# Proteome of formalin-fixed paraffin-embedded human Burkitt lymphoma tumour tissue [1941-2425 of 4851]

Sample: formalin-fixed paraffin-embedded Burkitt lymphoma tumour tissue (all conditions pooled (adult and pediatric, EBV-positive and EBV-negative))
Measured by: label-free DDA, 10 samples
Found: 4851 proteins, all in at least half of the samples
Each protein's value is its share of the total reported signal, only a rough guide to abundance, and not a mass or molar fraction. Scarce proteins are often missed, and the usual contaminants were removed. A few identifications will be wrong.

gene name	amount (ppm)	seen in
MRPL17	54	10/10
GMPPA	54	10/10
NSD2	54	10/10
ATOX1	54	10/10
MRPS27	54	10/10
RAD23A	54	10/10
MMP9	54	10/10
NUDCD2	53	10/10
RTN3	53	10/10
PIH1D1	53	10/10
RHOG	53	10/10
PPP1R8	53	10/10
LILRB4	53	10/10
ENSA	53	10/10
MRPS6	53	10/10
ASPH	53	10/10
APCS	53	10/10
OCIAD1	53	10/10
SH3BP1	53	10/10
PNO1	53	10/10
MNDA	53	10/10
ERGIC1	53	10/10
SLC25A20	53	10/10
NDUFS5	53	10/10
VPS4A	53	10/10
CIRBP	53	10/10
LSM8	53	10/10
XPOT	53	10/10
HDDC2	52	10/10
TRIR	52	10/10
MRPS23	52	10/10
EXOSC9	52	10/10
DCAF1	52	10/10
SELENOH	52	10/10
ERMP1	52	10/10
PTK2	52	10/10
GMPR2	52	10/10
NNMT	52	10/10
PDE12	52	10/10
ABHD14B	52	10/10
AKAP8	52	10/10
DCPS	52	10/10
METAP1	52	10/10
EEF1E1	52	10/10
BAZ1A	52	10/10
THOC1	52	10/10
CDKN2AIP	52	10/10
AGK	52	10/10
PRKCB	52	10/10
UBXN7	52	10/10
OSBPL9	52	10/10
AAAS	52	10/10
CSNK2B	52	10/10
RNASEH2B	51	10/10
CTTN	51	10/10
GTF2F2	51	10/10
TTN	51	10/10
CWF19L1	51	10/10
TBC1D5	51	10/10
ATP6V1G1	51	10/10
NECAP2	51	10/10
WBP11	51	10/10
PGRMC1	51	10/10
PPM1A	51	10/10
ACP2	51	10/10
FAM136A	51	10/10
GRPEL1	51	10/10
GCA	51	10/10
TRABD	51	10/10
RPS6KA3	51	10/10
NDUFV2	51	10/10
SERPINF1	51	10/10
PDCL3	51	10/10
SLC25A5	51	10/10
UFC1	50	10/10
GNAS	50	10/10
PRKRA	50	10/10
DDX56	50	10/10
EXOC8	50	10/10
S100A10	50	10/10
ASCC3	50	10/10
KLHL6	50	10/10
AKT2	50	10/10
CLPX	50	10/10
IKZF1	50	10/10
NOL10	50	10/10
NUDT5	50	10/10
TRANK1	50	10/10
KNTC1	50	10/10
EMG1	49	10/10
CEP135	49	10/10
BST2	49	10/10
AP3M1	49	10/10
OTULIN	49	10/10
RAB18	49	10/10
TFIP11	49	10/10
NXF1	49	10/10
NFKB1	49	10/10
PDLIM7	49	10/10
HELLS	49	10/10
CTR9	49	10/10
DNAAF5	49	10/10
GEMIN4	49	10/10
CHD1	49	10/10
VASP	48	10/10
EMD	48	10/10
AK1	48	10/10
NDRG1	48	10/10
SH3GLB2	48	10/10
CSTF1	48	10/10
PPAN	48	10/10
PBK	48	10/10
OAT	48	10/10
ASPN	48	10/10
TP53I3	48	10/10
DHX8	48	10/10
ALDH7A1	48	10/10
DFFA	48	10/10
HK2	48	10/10
GNL2	48	10/10
GGT5	48	10/10
FKBP15	48	10/10
P3H1	48	10/10
ATL3	48	10/10
CAPN2	47	10/10
VPS36	47	10/10
NUDCD1	47	10/10
LARP4B	47	10/10
C6	47	10/10
PPP3R1	47	10/10
NELFB	47	10/10
TCF3	47	10/10
MARCKSL1	47	10/10
TUBGCP3	47	10/10
ATP5MK	47	10/10
SEC11A	47	10/10
IGBP1	47	10/10
LTBP1	47	10/10
ERAP2	47	10/10
UMPS	47	10/10
LARP4	47	10/10
DPT	47	10/10
APOC1	46	10/10
STX18	46	10/10
XRCC4	46	10/10
CRNKL1	46	10/10
HDAC7	46	10/10
CNPY2	46	10/10
NDUFB10	46	10/10
UPF2	46	10/10
POLA1	46	10/10
DNPEP	46	10/10
NOMO2	46	10/10
C1QB	46	10/10
BLMH	46	10/10
TAOK3	46	10/10
LPXN	46	10/10
CDK9	46	10/10
HEXB	46	10/10
DAP3	46	10/10
CGN	46	10/10
ZGPAT	46	10/10
UBAP2	46	10/10
DIMT1	46	10/10
MRPS17	46	10/10
SMARCD1	46	10/10
FERMT2	46	10/10
GNG5	45	9/10
WDHD1	45	10/10
RIC8A	45	10/10
MRPL45	45	10/10
LRCH1	45	10/10
NIBAN3	45	10/10
SLK	45	10/10
LPP	45	10/10
TOR1AIP1	45	10/10
HEXA	45	10/10
GEMIN5	45	10/10
ANKRD44	45	10/10
PPWD1	45	10/10
NOC4L	45	10/10
GGH	45	10/10
SRPRB	45	10/10
PPP6R1	45	10/10
PRP4K	45	10/10
ENY2	45	10/10
MCAM	45	10/10
ZMYM3	45	10/10
WTAP	44	10/10
CASP6	44	10/10
AK4	44	10/10
PYM1	44	10/10
PCM1	44	10/10
DRAP1	44	10/10
IGKC	44	10/10
PDXDC1	44	10/10
RALA	44	10/10
RPA2	44	10/10
SNX29	44	10/10
MLH1	44	10/10
ITGAM	44	10/10
NEDD8	44	10/10
TBC1D2B	44	10/10
PTCD3	44	10/10
COG7	44	10/10
MUC5B	44	10/10
SRPRA	44	10/10
SKIC2	44	10/10
PICALM	44	10/10
AP2S1	44	10/10
TPSAB1	44	10/10
ATP5F1EP2	43	10/10
EXOSC4	43	10/10
CCNK	43	10/10
PPP1CB	43	10/10
TIMM8B	43	10/10
CCS	43	10/10
FKBP11	43	10/10
PLEK	43	10/10
NELFCD	43	10/10
CUL2	43	10/10
HTT	43	10/10
WDR82	43	10/10
M6PR	43	10/10
PPP1R9B	43	10/10
XRCC1	43	10/10
POLR1C	43	10/10
BCAS2	43	10/10
STK10	43	10/10
ATAD2	43	10/10
PLBD2	43	10/10
GIGYF2	43	10/10
PEPD	43	10/10
OGFR	43	10/10
G3BP2	43	10/10
ACO1	43	10/10
ZC3H11A	43	10/10
PYCR2	43	10/10
MAN2B1	43	10/10
ESYT2	43	10/10
SPCS3	42	10/10
ABHD11	42	10/10
GDI1	42	10/10
GTF2B	42	10/10
RENBP	42	10/10
SMARCE1	42	10/10
MYO1G	42	10/10
DDAH2	42	10/10
TIPRL	42	10/10
NT5DC1	42	10/10
PRDX4	42	10/10
RAB21	42	10/10
CHEK1	42	10/10
TRAPPC3	42	10/10
WASHC5	42	10/10
RIDA	42	10/10
SORBS1	42	10/10
CPT2	42	10/10
GBF1	42	10/10
RRAS	42	10/10
RELA	42	10/10
FOXK1	42	10/10
UBR7	42	10/10
NAA25	42	10/10
CTPS2	42	10/10
PYCARD	42	10/10
ASMTL	42	10/10
C1S	42	10/10
PFDN5	42	10/10
MCMBP	42	10/10
SELENBP1	42	10/10
TOMM70	42	10/10
PTPA	42	10/10
ALOX5AP	42	10/10
ATP13A1	42	10/10
IGHV3-30-5	41	10/10
ZNF638	41	10/10
RNASEH2C	41	10/10
NFATC2	41	10/10
VPS26A	41	10/10
SERPINB6	41	10/10
RABEP1	41	10/10
NUP54	41	10/10
NRAS	41	10/10
PITPNA	41	10/10
HNRNPH2	41	10/10
MMS19	41	10/10
GFPT1	41	10/10
STXBP2	41	10/10
PRPSAP1	41	10/10
UBL5	41	10/10
PPAT	41	10/10
MRPL19	41	10/10
PXK	41	10/10
YY1	41	10/10
PUM3	41	10/10
EHBP1L1	41	10/10
TK1	41	10/10
YTHDF3	41	10/10
ABHD12	41	10/10
CERS2	41	10/10
RRAGA	41	10/10
C11orf98	41	10/10
FDPS	40	10/10
GABPB1	40	9/10
EP400	40	10/10
PRTN3	40	10/10
PDHX	40	10/10
ASF1B	40	10/10
FBP1	40	10/10
CD2BP2	40	10/10
PAPOLA	40	10/10
TM9SF3	40	10/10
STIM1	40	10/10
TACC3	40	10/10
USP34	40	10/10
SPCS2	40	10/10
AKAP1	40	10/10
PITRM1	40	10/10
SKIC8	40	10/10
RBM5	40	10/10
LTBP4	40	10/10
PTPRB	40	10/10
ACYP2	40	10/10
TSG101	40	10/10
MCCC2	40	10/10
GALNT2	40	10/10
DDX41	40	10/10
HMOX2	40	10/10
HGH1	39	10/10
PM20D2	39	10/10
APOL2	39	10/10
MYO5A	39	10/10
BAG5	39	10/10
PRPF38A	39	10/10
GNB1L	39	10/10
ZC3HC1	39	10/10
PLRG1	39	10/10
HAUS5	39	10/10
TECR	39	10/10
OLFML1	39	10/10
TRNT1	39	10/10
UCHL5	39	10/10
ASCC1	39	10/10
NOL11	39	10/10
PRKAR2A	39	10/10
DPYD	39	10/10
SGPP1	39	10/10
EIF1	39	10/10
PSMD9	39	10/10
TLE3	39	10/10
TTC5	39	9/10
DCAF13	39	10/10
PPP1R2	39	10/10
TBC1D1	39	10/10
CAST	39	10/10
FHL1	39	10/10
TBL1XR1	39	10/10
POLR2E	39	10/10
TIMM9	39	10/10
HAUS6	38	10/10
NDUFB4	38	10/10
DUS3L	38	10/10
PCF11	38	10/10
SORL1	38	10/10
RPTOR	38	10/10
SF3B5	38	10/10
NDUFA5	38	10/10
WDR18	38	10/10
NOP9	38	10/10
SF3B4	38	10/10
NFKB2	38	10/10
TMED5	38	10/10
ATP6V0D1	38	10/10
NME2P1	38	10/10
STK24	38	10/10
P4HA1	38	10/10
TSR1	38	10/10
NUFIP2	38	10/10
OAS1	38	10/10
CARM1	38	10/10
MCCC1	38	10/10
CDK5RAP3	38	10/10
UBL4A	38	10/10
USP10	38	10/10
SGTA	38	10/10
IVD	38	10/10
NPL	38	10/10
ATP5MG	38	10/10
SCFD1	38	10/10
NCSTN	38	10/10
ARHGAP30	38	10/10
RPA3	38	10/10
NOA1	38	10/10
IL18	38	10/10
DDX52	37	10/10
FCGBP	37	10/10
RBM6	37	10/10
BTF3	37	10/10
GBP2	37	10/10
XPC	37	10/10
PKN1	37	10/10
CD22	37	10/10
RRP1	37	10/10
CYB5A	37	10/10
GAPVD1	37	10/10
KRR1	37	10/10
TTC4	37	10/10
RBM22	37	10/10
TCIRG1	37	10/10
SCARB2	37	10/10
MYO9B	37	10/10
DTD1	37	10/10
COASY	37	10/10
PDLIM5	37	10/10
LTBP2	37	9/10
CCND3	37	10/10
MTHFD2	37	10/10
FCHO1	37	10/10
RBM27	37	10/10
SEC63	37	10/10
NSDHL	37	10/10
SURF4	37	10/10
ANKRD13A	37	10/10
TEX264	36	10/10
EP300	36	10/10
VDAC3	36	10/10
TBXAS1	36	10/10
USP47	36	10/10
MYCBP	36	10/10
BCAT2	36	10/10
PUM1	36	10/10
BANP	36	10/10
NDUFB6	36	10/10
CELF1	36	10/10
HMCES	36	10/10
STK39	36	10/10
SBNO1	36	10/10
CHLSN	36	10/10
UROD	36	10/10
ACAP2	36	10/10
LCK	36	10/10
SLC25A1	36	10/10
FOLR2	36	10/10
SLC25A10	36	10/10
HSPBP1	36	10/10
PHIP	36	10/10
INTS3	36	10/10
FKBP2	36	10/10
ABCB7	36	10/10
GMIP	36	10/10
CNOT9	36	10/10
MRPL9	36	10/10
SP100	36	10/10
RPL7L1	36	10/10
ARAP1	36	10/10
SCRIB	36	10/10
NCEH1	36	10/10
NDUFA10	35	10/10
RASSF2	35	10/10
IRF2BP2	35	10/10
WDR48	35	10/10
NLN	35	10/10
NEMF	35	10/10
SHC1	35	10/10
TSFM	35	10/10
SPN	35	10/10
AKAP12	35	10/10
MRPS18B	35	10/10
GNL1	35	10/10
RIGI	35	10/10
STK38	35	10/10
SEC24D	35	10/10
UBE2E3	35	10/10
EDC3	35	10/10
INTS13	35	10/10
MRPS5	35	10/10
NUP188	35	10/10
MAPK3	35	10/10
ISCA2	35	10/10
THOC6	35	10/10
POP1	35	10/10
NAA50	35	10/10
PSMF1	35	10/10
MSI2	35	10/10